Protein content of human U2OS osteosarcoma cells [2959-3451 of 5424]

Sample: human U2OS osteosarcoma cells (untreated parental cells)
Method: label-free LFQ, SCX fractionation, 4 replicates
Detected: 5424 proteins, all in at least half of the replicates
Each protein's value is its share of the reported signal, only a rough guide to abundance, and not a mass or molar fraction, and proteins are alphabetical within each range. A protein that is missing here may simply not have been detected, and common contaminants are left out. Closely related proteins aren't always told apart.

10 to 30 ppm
AAAS
ABCB7
ABR
ACOX3
ACSF2
ACSL4
ADA
ADAM10
ADGRE5
ADISSP
ADPGK
AGK
AGRN
AK3
AKT2
ALDH16A1
AMPH
ANAPC5
ANKFY1
AP3S1
APIP
APPL1
ARHGAP17
ARIH1
ARIH2
ARL8A
ARMC6
ARMCX2
ARPC5
ARRB1
ASAH1
ASF1A
ASF1B
ASL
ASS1
ATAD1
ATP2B4
ATP2C1
ATP6AP2
ATP6V0D1
ATP6V1D
ATRIP
BAK1
BAZ2A
BCL2L13
BCS1L
BMI1
BPNT2
BRIP1
C1orf174
C1orf198
CAB39
CACUL1
CALCOCO2
CBX2
CC2D1A
CCDC25
CCDC51
CCDC93
CCDC97
CCNDBP1
CCNK
CDC123
CDC40
CDK4
CDK5RAP1
CDKN2AIPNL
CDS2
CDYL
CENPE
CENPS
CEP55
CFDP1
CGN
CHAF1A
CHAF1B
CHID1
CHMP1B
CHMP2A
CHTF18
CKAP2
CNOT10
CNOT11
CNOT7
COG4
COG6
COG7
COMMD6
CPSF4
CPT2
CRABP2
CRELD2
CSNK1A1
CSPG4
CTBP1
CTDSPL2
CWC22
CXADR
CYCS
CZIB
DCAF13
DCBLD2
DCTN6
DCUN1D5
DDA1
DDX19B
DDX49
DDX55
DERL1
DHODH
DHRS7
DIAPH3
DNAJB12
DNAJC19
DPH2
DPM3
DRG2
DTD1
DYNLT1
ECE1
ECT2
EIF2AK4
ELP2
EMC7
ENO3
EP300
EPB41L5
EPHB2
ERAP1
ERCC2
ERCC3
ERI3
ERLEC1
EXOC2
EXOC3
EYA3
FADS1
FASTKD5
FBXO22
FIBP
FMR1
FNBP1L
FNDC3A
FSD1
FUNDC2
FYCO1
GALM
GBA1
GCSH
GGA2
GID8
GKAP1
GLA
GLB1
GLI2
GLIPR2
GLRX
GLRX5
GMPPB
GNPDA2
GPATCH8
GPN2
GSPT2
GTF3C2
GTPBP1
HDAC7
HEATR5B
HEXB
HIBCH
HLA-C
HMGCL
HNRNPLL
HPCAL1/HPCA
HTT
HYPK
IDH3G
IFT74
IMP4
INTS1
ITGA5
ITPR3
ITPRID2
IVD
IVNS1ABP
KANK2
KCMF1
KDELR1/KDELR2
KIAA1143
KIF1B
KIF22
KIN
L3HYPDH
LACTB
LAMC2
LAMP2
LARS2
LCMT1
LIN9
LONP2
LPCAT1
LPCAT3
LRCH4
LRRC8A
LRSAM1
LRWD1
LSM1
LSM4
LYPLA1
MAEA
MAIP1
MALT1
MAP4K4
MAPKAPK3
MAPRE2
MAPRE3
MARCHF5
MCRIP1
MECP2
MED15
MED23
MED4
METTL2A
MICAL3
MICALL1
MIX23
MNAT1
MOB4
MOCS2
MON2
MPG
MPHOSPH8
MPZL1
MRC2
MRGBP
MRPL14
MRPL16
MRPL18
MRPL21
MRPL23
MRPL28
MRPL4
MRPL55
MRPL58
MRPS10
MRPS15
MRPS16
MRPS26
MRPS28
MRPS34
MRPS6
MRTFA
MSI2
MTA3
MTPAP
MTX2
MVD
NAA40
NARS2
NBAS
NCAPH2
NDC1
NDE1
NDUFA2
NDUFA8
NDUFB3
NDUFB5
NDUFB8
NDUFS7
NDUFS8
NEK7
NFIC
NFU1
NIP7
NIT1
NKRF
NLE1
NOB1
NOC4L
NOM1
NSA2
NT5DC2
NTPCR
NUMBL
NUP43
NUP58
NVL
ORC4
ORC5
ORMDL1/ORMDL2
OSBPL8
OSGEP
OTUD6B
OTULIN
OXA1L
PACS1
PAK4
PANK4
PANX1
PBXIP1
PCK2
PCYT2
PDCD2
PI4KA
PIGK
PIH1D1
PIN1
PIN4
PINX1
PIP5K1A
PIR
PKN1
PLEKHG4
PM20D2
POGLUT3
POLG
POLR1D
POLR2G
POLR3A
POLR3B
POLR3C
PPIC
PPOX
PPP1R10
PPP1R11
PPP6C
PRCC
PRKACA
PRKCD
PRPS2
PRR11
PSEN1
PSMB8
PSMD10
PTBP2
PTGR2
PTPN12
PTPRF
PUM2
PWP1
Q6ZSR9 (Uncharacterized protein FLJ45252)
QSOX2
RAB5B
RAB6B
RAB8B
RABEP2
RABIF
RABL6
RAI14
RANBP9
RBFOX2
RBM12B
RBM3
RBM6
RBMS1
RER1
RGS10
RHOBTB3
RING1
RIOX2
RMDN1
RMI2
RNASEH2B
RO60
RPAP1
RPL7L1
RPP30
RPP38
RPRD1A
RPS19BP1
RRAGC/RRAGD
RRAS2
RRP15
RSBN1L
RSL24D1
SAMD1
SBNO1
SCAMP1
SCYL2
SDE2
SDF2L1
SEC14L1
SEC24A
SEC24B
SEL1L
SERPINE1
SETD3
SF3B5
SGMS1
SGTB
SH3BP1
SH3PXD2B
SIRPA/SIRPB1
SKA1
SKA3
SLC1A4
SLC25A12
SLC27A4
SLC2A3/SLC2A14
SLC35F2
SMAD2
SMAP1
SMC5
SMG1
SMPD4
SNX4
SOAT1
SPATS2
SPIN1
SPTLC2
SQLE
SRA1
SRGAP2
SRPK2
STAG1
STAM2
STAMBP
STK10
STX12
STXBP1
SUFU
SUN1
SUZ12
SYNJ2BP
SYPL1
TAB1
TAF2
TAF6
TBC1D13
TBC1D23
TCF12
TDP2
TDRD7
TERF2IP
TIMM8A
TIMMDC1
TLE3
TM9SF2
TMED5
TMEM230
TMEM97
TNPO2
TOX4
TPP1
TRIM16
TRIM21
TRIM24
TRIM26
TRIM33
TRNT1
TSEN15
TSPYL1
TSTD1
TTF2
TTK
TUFT1
TXLNG
UBA5
UBE2G1
UBE2Q1
UBE3C
UBL4A
UBR3
UCHL5
USP13
USP34
USP36
VARS2
VPS16
VPS18
VPS25
VPS33B
VRK1
WARS2
WASH3P/WASH2P/WASHC1/…
WASL
WDFY1
WDR11
WDR55
WDR73
WDR89
WFS1
XPO6
XRCC1
XRCC4
XRN1
YRDC
YTHDC2
YY1
ZC3H7A
ZC3HC1
ZHX1
ZMYND8
ZWILCH